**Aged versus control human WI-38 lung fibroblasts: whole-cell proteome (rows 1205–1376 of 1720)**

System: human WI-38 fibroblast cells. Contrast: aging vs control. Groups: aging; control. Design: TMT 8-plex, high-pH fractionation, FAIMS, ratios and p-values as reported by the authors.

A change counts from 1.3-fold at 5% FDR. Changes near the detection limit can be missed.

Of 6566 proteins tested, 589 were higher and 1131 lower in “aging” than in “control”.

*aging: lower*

| gene | factor | q |
| --- | --- | --- |
| BICD1 | 2× | 0.04 |
| ZCCHC3 | 2× | 0.009 |
| MXRA8 | 2× | 0.03 |
| PES1 | 2× | 0.02 |
| INTS10 | 2× | 0.04 |
| TFB2M | 2× | 0.02 |
| NOP14 | 2× | 0.03 |
| CPSF7 | 2× | 0.01 |
| SAFB | 2× | 0.05 |
| INTS5 | 2× | 0.02 |
| SUGP1 | 2× | 0.009 |
| SPOUT1 | 2× | 0.02 |
| DHX38 | 2× | 0.009 |
| CASC3 | 2× | 0.02 |
| SMCHD1 | 2× | 0.03 |
| SNRPA1 | 2× | 0.04 |
| SREK1 | 2× | 0.02 |
| GRWD1 | 2× | 0.01 |
| SYMPK | 2× | 0.02 |
| TUBGCP3 | 2× | 0.04 |
| BCL7B | 2× | 0.01 |
| RRP7A | 2× | 0.03 |
| PPIL4 | 2× | 0.02 |
| PRPF40A | 2× | 0.04 |
| ZMYND8 | 2× | 0.05 |
| OGT | 2× | 0.01 |
| FIP1L1 | 2× | 0.01 |
| PPP4R2 | 2× | 0.009 |
| RBM25 | 2× | 0.03 |
| AAAS | 2× | 0.02 |
| YTHDF2 | 2× | 0.05 |
| RBM42 | 2× | 0.008 |
| NACC1 | 2× | 0.04 |
| SMARCD2 | 2× | 0.02 |
| WDR3 | 2× | 0.05 |
| CPSF3 | 2× | 0.009 |
| HNRNPF | 2× | 0.009 |
| WAC | 2× | 0.02 |
| IRF2BPL | 2× | 0.03 |
| HDAC3 | 2× | 0.03 |
| ALYREF | 2× | 0.03 |
| HEXIM1 | 2× | 0.01 |
| CDK11B | 2× | 0.01 |
| BCL7C | 2× | 0.05 |
| TNIP1 | 2× | 0.009 |
| CEP97 | 2× | 0.04 |
| HDAC1 | 2× | 0.02 |
| SF3B4 | 2× | 0.03 |
| TOP1 | 2× | 0.03 |
| MED12 | 2× | 0.03 |
| POLR2J | 2× | 0.03 |
| BTAF1 | 2× | 0.05 |
| FOXF2 | 2× | 0.01 |
| QSOX2 | 2× | 0.03 |
| FADS1 | 2× | 0.03 |
| CCNT1 | 2× | 0.02 |
| LARP4 | 2× | 0.009 |
| DDX39B | 2× | 0.01 |
| TRRAP | 2× | 0.02 |
| MORC3 | 2× | 8e-05 |
| KRR1 | 2× | 0.04 |
| IFT80 | 2× | 0.05 |
| NUP153 | 2× | 0.04 |
| IFT56 | 2× | 0.02 |
| SF3B1 | 2× | 0.03 |
| MED31 | 2× | 0.03 |
| FNDC3A | 2× | 0.02 |
| SRSF10 | 2× | 0.03 |
| HNRNPA3 | 2× | 0.03 |
| MACROH2A2 | 2× | 0.03 |
| TAF15 | 2× | 0.04 |
| PRPF31 | 2× | 0.009 |
| FOXK1 | 2× | 0.005 |
| NLE1 | 2× | 0.01 |
| SMARCB1 | 2× | 0.04 |
| NXF1 | 1.9× | 0.03 |
| ZMAT2 | 1.9× | 0.01 |
| LSM6 | 1.9× | 0.02 |
| MED10 | 1.9× | 0.05 |
| THOC2 | 1.9× | 0.03 |
| SUPT5H | 1.9× | 0.02 |
| RBM27 | 1.9× | 0.009 |
| TMEM9 | 1.9× | 0.03 |
| NIP7 | 1.9× | 0.04 |
| PRCC | 1.9× | 0.04 |
| RNF20 | 1.9× | 0.009 |
| FCF1 | 1.9× | 0.03 |
| ELOA | 1.9× | 0.01 |
| RNF40 | 1.9× | 0.002 |
| THOC7 | 1.9× | 0.04 |
| NELFCD | 1.9× | 0.009 |
| SARNP | 1.9× | 0.03 |
| DYRK1A | 1.9× | 0.01 |
| QKI | 1.9× | 0.02 |
| KHDRBS1 | 1.9× | 0.01 |
| POLR2C | 1.9× | 0.01 |
| WDR33 | 1.9× | 0.04 |
| DDX20 | 1.9× | 0.01 |
| IPO8 | 1.9× | 0.04 |
| UTP18 | 1.9× | 0.04 |
| DDX50 | 1.9× | 0.03 |
| ZNF638 | 1.9× | 0.01 |
| SRFBP1 | 1.9× | 0.01 |
| WIZ | 1.9× | 0.02 |
| CYTH2 | 1.9× | 0.02 |
| KDM3B | 1.9× | 0.02 |
| RNPS1 | 1.9× | 0.04 |
| METTL16 | 1.9× | 0.03 |
| POLR1B | 1.9× | 0.02 |
| CDYL | 1.9× | 0.03 |
| UTP15 | 1.9× | 0.05 |
| INTS7 | 1.9× | 0.04 |
| FNBP4 | 1.9× | 0.01 |
| LSM4 | 1.9× | 0.01 |
| PTCD1 | 1.9× | 0.01 |
| HNRNPK | 1.9× | 0.009 |
| IWS1 | 1.9× | 0.01 |
| CHERP | 1.9× | 0.03 |
| HNRNPD | 1.9× | 0.02 |
| CHAMP1 | 1.9× | 0.02 |
| CAPRIN1 | 1.9× | 0.009 |
| DDX52 | 1.9× | 0.04 |
| DCP1B | 1.9× | 0.05 |
| POLR1A | 1.9× | 0.03 |
| PARN | 1.9× | 0.01 |
| PDCD11 | 1.9× | 0.04 |
| SLTM | 1.9× | 0.04 |
| PAK1IP1 | 1.9× | 0.03 |
| THOC6 | 1.9× | 0.04 |
| TCERG1 | 1.9× | 0.01 |
| SON | 1.9× | 0.03 |
| KRI1 | 1.9× | 0.02 |
| RBM4 | 1.9× | 0.03 |
| SF1 | 1.9× | 0.01 |
| YBX1 | 1.9× | 0.02 |
| RPRD1A | 1.9× | 0.01 |
| SF3B3 | 1.9× | 0.04 |
| POGZ | 1.9× | 0.03 |
| ZNF131 | 1.9× | 0.04 |
| MTERF3 | 1.9× | 0.02 |
| ZNF516 | 1.9× | 0.04 |
| INTS2 | 1.9× | 0.05 |
| TNRC6A | 1.9× | 0.009 |
| NRP1 | 1.9× | 0.05 |
| FOXRED1 | 1.9× | 0.03 |
| DHX16 | 1.9× | 0.004 |
| CDH2 | 1.9× | 0.03 |
| WDR5 | 1.9× | 0.02 |
| PPIE | 1.9× | 0.009 |
| ITGA4 | 1.9× | 0.05 |
| GEMIN4 | 1.9× | 0.009 |
| FOXF1 | 1.9× | 0.009 |
| PHLDA1 | 1.9× | 0.03 |
| THOC3 | 1.9× | 0.01 |
| ARHGEF2 | 1.9× | 0.02 |
| MED6 | 1.9× | 0.02 |
| U2AF2 | 1.9× | 0.02 |
| ZNF207 | 1.9× | 0.02 |
| NOP2 | 1.9× | 0.03 |
| COIL | 1.9× | 0.05 |
| INTS8 | 1.9× | 0.03 |
| USP48 | 1.9× | 0.009 |
| POLR2E | 1.9× | 0.009 |
| SRSF11 | 1.9× | 0.02 |
| MIDEAS | 1.9× | 0.04 |
| PCID2 | 1.9× | 0.009 |
| SF3A1 | 1.9× | 0.04 |
| ARID1A | 1.9× | 0.04 |
| PCDHGB7 | 1.9× | 0.03 |
| LSM2 | 1.9× | 0.01 |
| SNRNP200 | 1.9× | 0.04 |
| ZNF281 | 1.9× | 0.01 |